**Staphylococcus aureus SAUSA300_0247, Putative teichoic acid biosynthesis protein B**

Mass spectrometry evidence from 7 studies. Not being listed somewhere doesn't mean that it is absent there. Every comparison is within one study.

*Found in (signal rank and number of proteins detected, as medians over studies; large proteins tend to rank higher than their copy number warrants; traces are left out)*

- cultured cells  rank 520 of 1400 (7 studies, 240 to 860)

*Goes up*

- Staphylococcus aureus JE2 (MRSA) cultures grown on agar; growth on bovine serum vs growth on BHI: 3.8× (n=5)
- Staphylococcus aureus JE2 (MRSA) cultures grown on agar; growth in milk vs growth on BHI: 2.6× (n=5)

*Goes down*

- Staphylococcus aureus USA300 LAC wild-type cells grown in TSB; 500 µM 2,2-dipyridyl (6 h) vs untreated: 2.3× (n=3)
- Staphylococcus aureus USA300 Lac (JE2) cells; 6 µM L15 (5 h) vs DMSO: 2.9× (n=4)
- secreted proteins from Staphylococcus aureus USA300 LAC cultures grown in TSB; 16 h vs 3 h of growth: 2.9× (n=4)